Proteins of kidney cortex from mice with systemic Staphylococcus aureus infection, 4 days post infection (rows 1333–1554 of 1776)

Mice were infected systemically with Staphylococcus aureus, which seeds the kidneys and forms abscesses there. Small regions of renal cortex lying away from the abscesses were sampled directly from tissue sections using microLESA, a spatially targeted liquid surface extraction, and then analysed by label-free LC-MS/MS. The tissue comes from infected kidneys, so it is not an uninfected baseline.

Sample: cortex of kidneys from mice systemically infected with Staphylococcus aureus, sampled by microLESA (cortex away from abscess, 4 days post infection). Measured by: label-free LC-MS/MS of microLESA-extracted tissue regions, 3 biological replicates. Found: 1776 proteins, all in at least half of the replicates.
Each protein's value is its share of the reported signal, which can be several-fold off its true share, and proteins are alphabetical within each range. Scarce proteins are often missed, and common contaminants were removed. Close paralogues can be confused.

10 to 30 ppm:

| symbol | accession | protein |
| --- | --- | --- |
| Abce1 | P61222 | ATP-binding cassette sub-family E member 1 |
| Ablim1 | E9Q9Q7 | Actin-binding LIM protein 1 |
| Abracl | Q4KML4 | Costars family protein ABRACL |
| Acox3 | Q9EPL9 | Peroxisomal acyl-coenzyme A oxidase 3 |
| Acsm5 | Q8BGA8 | Acyl-coenzyme A synthetase ACSM5, mitochondrial |
| Actl6a | Q9Z2N8 | Actin-like protein 6A |
| Acy1 | Q99JW2 | Aminoacylase-1 |
| Adhfe1 | Q8R0N6 | Hydroxyacid-oxoacid transhydrogenase, mitochondrial |
| Adsl | P54822 | Adenylosuccinate lyase |
| Agrn | A2ASQ1 | Agrin |
| Aimp1 | P31230 | Aminoacyl tRNA synthase complex-interacting multifunctional protein 1 |
| Ap1m1 | P35585 | AP-1 complex subunit mu-1 |
| Ap2a1 | P17426 | AP-2 complex subunit alpha-1 |
| Apex1 | P28352 | DNA repair nuclease/redox regulator APEX1 |
| Api5 | O35841 | Apoptosis inhibitor 5 |
| App | P12023 | Amyloid-beta precursor protein |
| Arcn1 | Q5XJY5 | Coatomer subunit delta |
| Arfgap2 | Q99K28 | ADP-ribosylation factor GTPase-activating protein 2 |
| Arfgap3 | Q9D8S3 | ADP-ribosylation factor GTPase-activating protein 3 |
| As3mt | Q91WU5 | Arsenite methyltransferase |
| Atad3a | Q925I1 | ATPase family AAA domain-containing protein 3A |
| Atg3 | Q9CPX6 | Ubiquitin-like-conjugating enzyme ATG3 |
| Basp1 | Q91XV3 | Brain acid soluble protein 1 |
| C1qb | P14106 | Complement C1q subcomponent subunit B |
| Ca1 | P13634 | Carbonic anhydrase 1 |
| Camk2d/Camk2a | Q6PHZ2 | Calcium/calmodulin-dependent protein kinase type II subunit delta |
| Capns1 | O88456 | Calpain small subunit 1 |
| Cars1 | Q9ER72 | Cysteine--tRNA ligase, cytoplasmic |
| Ccdc124 | Q9D8X2 | Coiled-coil domain-containing protein 124 |
| Cdc42bpb | Q7TT50 | Serine/threonine-protein kinase MRCK beta |
| Cdhr5 | Q8VHF2 | Cadherin-related family member 5 |
| Cdkn1b | P46414 | Cyclin-dependent kinase inhibitor 1B |
| Cfi | Q61129 | Complement factor I |
| Ckap5 | A2AGT5 | Cytoskeleton-associated protein 5 |
| Clns1a | Q61189 | Methylosome subunit pICln |
| Clpx | Q9JHS4 | ATP-dependent clpX-like chaperone, mitochondrial |
| Cluh | Q5SW19 | Clustered mitochondria protein homolog |
| Cmpk2 | Q3U5Q7 | UMP-CMP kinase 2, mitochondrial |
| Coa7 | Q921H9 | Cytochrome c oxidase assembly factor 7 |
| Cops2 | P61202 | COP9 signalosome complex subunit 2 |
| Crkl | P47941 | Crk-like protein |
| Csrp2 | P97314 | Cysteine and glycine-rich protein 2 |
| Cst3 | P21460 | Cystatin-C |
| Cstf2 | Q8BIQ5 | Cleavage stimulation factor subunit 2 |
| Cyfip1 | Q7TMB8 | Cytoplasmic FMR1-interacting protein 1 |
| Dek | Q7TNV0 | Protein DEK |
| Denr | Q9CQJ6 | Density-regulated protein |
| Dhrs1 | Q99L04 | Dehydrogenase/reductase SDR family member 1 |
| Dkc1 | Q9ESX5 | H/ACA ribonucleoprotein complex subunit DKC1 |
| Dnph1 | Q80VJ3 | 5-hydroxymethyl-dUMP N-hydrolase |
| Dpp3 | Q99KK7 | Dipeptidyl peptidase 3 |
| Dr1 | Q91WV0 | Protein Dr1 |
| Dusp3 | Q9D7X3 | Dual specificity protein phosphatase 3 |
| Edc4 | Q3UJB9 | Enhancer of mRNA-decapping protein 4 |
| Eftud2 | O08810 | 116 kDa U5 small nuclear ribonucleoprotein component |
| Ehd3 | Q9QXY6 | EH domain-containing protein 3 |
| Eif2s1 | Q6ZWX6 | Eukaryotic translation initiation factor 2 subunit 1 |
| Eif3d | O70194 | Eukaryotic translation initiation factor 3 subunit D |
| Eif3l | Q8QZY1 | Eukaryotic translation initiation factor 3 subunit L |
| Eloc | P83940 | Elongin-C |
| Epn1 | Q80VP1 | Epsin-1 |
| Erc1 | Q99MI1 | ELKS/Rab6-interacting/CAST family member 1 |
| Ero1a | Q8R180 | ERO1-like protein alpha |
| Etf1 | Q8BWY3 | Eukaryotic peptide chain release factor subunit 1 |
| F13a1 | Q8BH61 | Coagulation factor XIII A chain |
| Faf1 | P54731 | FAS-associated factor 1 |
| Farp1 | F8VPU2 | FERM, ARHGEF and pleckstrin domain-containing protein 1 |
| Fkbp15 | Q6P9Q6 | FK506-binding protein 15 |
| Fubp3 | A2AJ72 | Far upstream element (FUSE) binding protein 3 |
| Fxr1 | Q61584 | RNA-binding protein FXR1 |
| G6pdx | Q00612 | Glucose-6-phosphate 1-dehydrogenase X |
| Galk1 | Q9R0N0 | Galactokinase |
| Gatd1 | Q8BFQ8 | Glutamine amidotransferase-like class 1 domain-containing protein 1 |
| Gclm | O09172 | Glutamate--cysteine ligase regulatory subunit |
| Gda | Q9R111 | Guanine deaminase |
| Get3 | O54984 | ATPase GET3 |
| Gltp | Q9JL62 | Glycolipid transfer protein |
| Glyctk | Q8QZY2 | Glycerate kinase |
| Gnaq | P21279 | Guanine nucleotide-binding protein G(q) subunit alpha |
| Gprc5c | Q8K3J9 | G-protein coupled receptor family C group 5 member C |
| Guk1 | Q64520 | Guanylate kinase |
| H2-Ab1 | P14483 | H-2 class II histocompatibility antigen, A beta chain |
| Hsd17b11 | Q9EQ06 | Estradiol 17-beta-dehydrogenase 11 |
| Hspa12a | Q8K0U4 | Heat shock 70 kDa protein 12A |
| Hspa4l | P48722 | Heat shock 70 kDa protein 4L |
| Htatsf1 | Q8BGC0 | 17S U2 SnRNP complex component HTATSF1 |
| Iah1 | Q9DB29 | Isoamyl acetate-hydrolyzing esterase 1 homolog |
| Ide | Q9JHR7 | Insulin-degrading enzyme |
| Idh3g | P70404 | Isocitrate dehydrogenase [NAD] subunit gamma 1, mitochondrial |
| Isyna1 | Q9JHU9 | Inositol-3-phosphate synthase 1 |
| Itih1 | Q61702 | Inter-alpha-trypsin inhibitor heavy chain H1 |
| Itih2 | Q61703 | Inter-alpha-trypsin inhibitor heavy chain H2 |
| Itpa | Q9D892 | Inosine triphosphate pyrophosphatase |
| Kank1 | E9Q238 | KN motif and ankyrin repeat domains 1 |
| Ktn1 | Q61595 | Kinectin |
| Kyat3 | Q71RI9 | Kynurenine--oxoglutarate transaminase 3 |
| L2hgdh | Q91YP0 | L-2-hydroxyglutarate dehydrogenase, mitochondrial |
| Lama5 | Q61001 | Laminin subunit alpha-5 |
| Lbr | Q3U9G9 | Delta(14)-sterol reductase LBR |
| Lgmn | O89017 | Legumain |
| Lrrc47 | Q505F5 | Leucine-rich repeat-containing protein 47 |
| Luc7l3 | Q5SUF2 | Luc7-like protein 3 |
| Mark2 | Q05512 | Serine/threonine-protein kinase MARK2 |
| Mars1 | Q68FL6 | Methionine--tRNA ligase, cytoplasmic |
| Mat2b | Q99LB6 | Methionine adenosyltransferase 2 subunit beta |
| Mbnl1 | Q9JKP5 | Muscleblind-like protein 1 |
| Me1 | P06801 | NADP-dependent malic enzyme |
| Mecr | Q9DCS3 | Enoyl-[acyl-carrier-protein] reductase, mitochondrial |
| Mettl26 | Q9DCS2 | Methyltransferase-like 26 |
| Mob1a/Mob1b | Q921Y0 | MOB kinase activator 1A |
| Mrpl15 | Q9CPR5 | Large ribosomal subunit protein uL15m |
| Mrpl23 | O35972 | Large ribosomal subunit protein uL23m |
| Mrpl41 | Q9CQN7 | Large ribosomal subunit protein mL41 |
| Mrpl49 | Q9CQ40 | Large ribosomal subunit protein mL49 |
| Naga | Q9QWR8 | Alpha-N-acetylgalactosaminidase |
| Napa | Q9DB05 | Alpha-soluble NSF attachment protein |
| Ndufc2 | Q9CQ54 | NADH dehydrogenase [ubiquinone] 1 subunit C2 |
| Ndufs2 | Q91WD5 | NADH dehydrogenase [ubiquinone] iron-sulfur protein 2, mitochondrial |
| Nebl | Q9DC07 | LIM zinc-binding domain-containing Nebulette |
| Necap2 | Q9D1J1 | Adaptin ear-binding coat-associated protein 2 |
| Nedd4 | P46935 | E3 ubiquitin-protein ligase NEDD4 |
| Nmt1 | O70310 | Glycylpeptide N-tetradecanoyltransferase 1 |
| Nop16 | Q9CPT5 | Nucleolar protein 16 |
| Npepl1 | Q6NSR8 | Probable aminopeptidase NPEPL1 |
| Nphs2 | Q91X05 | Podocin |
| Nudt5 | Q9JKX6 | ADP-sugar pyrophosphatase |
| Nufip2 | Q5F2E7 | FMR1-interacting protein NUFIP2 |
| Nup153 | E9Q3G8 | Nuclear pore complex protein Nup153 |
| Ogt | Q8CGY8 | UDP-N-acetylglucosamine--peptide N-acetylglucosaminyltransferase 110 kDa subunit |
| Osbp | Q3B7Z2 | Oxysterol-binding protein 1 |
| P4ha1 | Q60715 | Prolyl 4-hydroxylase subunit alpha-1 |
| Pabpn1 | Q8CCS6 | Polyadenylate-binding protein 2 |
| Pafah1b2 | Q61206 | Platelet-activating factor acetylhydrolase IB subunit alpha2 |
| Pak1 | O88643 | Serine/threonine-protein kinase PAK 1 |
| Pank1 | Q8K4K6 | Pantothenate kinase 1 |
| Pcbp2 | Q61990 | Poly(rC)-binding protein 2 |
| Pck2 | Q8BH04 | Phosphoenolpyruvate carboxykinase [GTP], mitochondrial |
| Pcyt1a | P49586 | Choline-phosphate cytidylyltransferase A |
| Pdlim1 | O70400 | PDZ and LIM domain protein 1 |
| Pds5a | Q6A026 | Sister chromatid cohesion protein PDS5 homolog A |
| Pfas | Q5SUR0 | Phosphoribosylformylglycinamidine synthase |
| Pfdn1 | Q9CWM4 | Prefoldin subunit 1 |
| Pfkp | Q9WUA3 | ATP-dependent 6-phosphofructokinase, platelet type |
| Pfn2 | Q9JJV2 | Profilin-2 |
| Pgm2 | Q7TSV4 | Phosphopentomutase |
| Pgrmc1 | O55022 | Membrane-associated progesterone receptor component 1 |
| Pin1 | Q9QUR7 | Peptidyl-prolyl cis-trans isomerase NIMA-interacting 1 |
| Pitpna | P53810 | Phosphatidylinositol transfer protein alpha isoform |
| Plekho2 | Q8K124 | Pleckstrin homology domain-containing family O member 2 |
| Podxl | Q9R0M4 | Podocalyxin |
| Polr2a | P08775 | DNA-directed RNA polymerase II subunit RPB1 |
| Por | P37040 | NADPH--cytochrome P450 reductase |
| Ppid | Q9CR16 | Peptidyl-prolyl cis-trans isomerase D |
| Ppme1 | Q8BVQ5 | Protein phosphatase methylesterase 1 |
| Ppp1r21 | Q3TDD9 | Protein phosphatase 1 regulatory subunit 21 |
| Preb | Q9WUQ2 | Guanine nucleotide-exchange factor SEC12 |
| Prom1 | O54990 | Prominin-1 |
| Prpf8 | Q99PV0 | Pre-mRNA-processing-splicing factor 8 |
| Psma2 | P49722 | Proteasome subunit alpha type-2 |
| Psmb10 | O35955 | Proteasome subunit beta type-10 |
| Psmc3 | O88685 | 26S proteasome regulatory subunit 6A |
| Psmd1 | Q3TXS7 | 26S proteasome non-ATPase regulatory subunit 1 |
| Psmd4 | O35226 | 26S proteasome non-ATPase regulatory subunit 4 |
| Psmd5 | Q8BJY1 | 26S proteasome non-ATPase regulatory subunit 5 |
| Ptpn23 | Q6PB44 | Tyrosine-protein phosphatase non-receptor type 23 |
| Pym1 | Q8CHP5 | Partner of Y14 and mago |
| Pyroxd2 | Q3U4I7 | Pyridine nucleotide-disulfide oxidoreductase domain-containing protein 2 |
| Qsox1 | Q8BND5 | Sulfhydryl oxidase 1 |
| Rab11fip3 | Q8CHD8 | Rab11 family-interacting protein 3 |
| Rab3ip | Q68EF0 | Rab-3A-interacting protein |
| Rabl6 | Q5U3K5 | Rab-like protein 6 |
| Rala | P63321 | Ras-related protein Ral-A |
| Ranbp3 | Q9CT10 | Ran-binding protein 3 |
| Rangap1 | P46061 | Ran GTPase-activating protein 1 |
| Rbm25 | B2RY56 | RNA-binding protein 25 |
| Rcn3 | Q8BH97 | Reticulocalbin-3 |
| Rdh16 | O54909 | Retinol dehydrogenase 16 |
| Rnps1 | Q99M28 | RNA-binding protein with serine-rich domain 1 |
| Rock2 | P70336 | Rho-associated protein kinase 2 |
| Rpl35a | O55142 | Large ribosomal subunit protein eL33 |
| Sacm1l | Q9EP69 | Phosphatidylinositol-3-phosphatase SAC1 |
| Samhd1 | Q60710 | Deoxynucleoside triphosphate triphosphohydrolase SAMHD1 |
| Sart1 | Q9Z315 | U4/U6.U5 tri-snRNP-associated protein 1 |
| Scin | Q60604 | Scinderin |
| Sec24c | G3X972 | SEC24 homolog C, COPII coat complex component |
| Sel1l | Q9Z2G6 | Protein sel-1 homolog 1 |
| Serpina3m | Q03734 | Serine protease inhibitor A3M |
| Serping1 | P97290 | Plasma protease C1 inhibitor |
| Sh3kbp1 | Q8R550 | SH3 domain-containing kinase-binding protein 1 |
| Slc12a7 | Q9WVL3 | Solute carrier family 12 member 7 |
| Slc25a12 | Q8BH59 | Electrogenic aspartate/glutamate antiporter SLC25A12, mitochondrial |
| Slc34a1 | Q60825 | Sodium-dependent phosphate transport protein 2A |
| Smarca4 | Q3TKT4 | SWI/SNF-related matrix-associated actin-dependent regulator of chromatin subfamily A member 4 |
| Smc3 | Q9CW03 | Structural maintenance of chromosomes protein 3 |
| Smtn | Q921U8 | Smoothelin |
| Snrpa | Q62189 | U1 small nuclear ribonucleoprotein A |
| Snx9 | Q91VH2 | Sorting nexin-9 |
| Srp68 | Q8BMA6 | Signal recognition particle subunit SRP68 |
| Srpk1 | O70551 | SRSF protein kinase 1 |
| Ssr4 | Q62186 | Translocon-associated protein subunit delta |
| Stk24 | Q99KH8 | Serine/threonine-protein kinase 24 |
| Svil | Q8K4L3 | Supervillin |
| Swap70 | Q6A028 | Switch-associated protein 70 |
| Tgfbi | P82198 | Transforming growth factor-beta-induced protein ig-h3 |
| Timm44 | O35857 | Mitochondrial import inner membrane translocase subunit TIM44 |
| Tmed4 | Q8R1V4 | Transmembrane emp24 domain-containing protein 4 |
| Tmx1 | Q8VBT0 | Thioredoxin-related transmembrane protein 1 |
| Tomm70 | Q9CZW5 | Mitochondrial import receptor subunit TOM70 |
| Tra2b | P62996 | Transformer-2 protein homolog beta |
| Ube2l3 | P68037 | Ubiquitin-conjugating enzyme E2 L3 |
| Upf1 | Q9EPU0 | Regulator of nonsense transcripts 1 |
| Ush1c | Q9ES64 | Harmonin |
| Usp47 | Q8BY87 | Ubiquitin carboxyl-terminal hydrolase 47 |
| Usp9x | P70398 | Ubiquitin carboxyl-terminal hydrolase 9X |
| Vasp | P70460 | Vasodilator-stimulated phosphoprotein |
| Vps25 | Q9CQ80 | Vacuolar protein-sorting-associated protein 25 |
| Vps4b | P46467 | Vacuolar protein sorting-associated protein 4B |
| Vti1b | O88384 | Vesicle transport through interaction with t-SNAREs homolog 1B |
| Xpo1 | Q6P5F9 | Exportin-1 |
| Ythdf3 | Q8BYK6 | YTH domain-containing family protein 3 |
| Zc3h15 | Q3TIV5 | Zinc finger CCCH domain-containing protein 15 |
| Zdhhc5 | Q8VDZ4 | Palmitoyltransferase ZDHHC5 |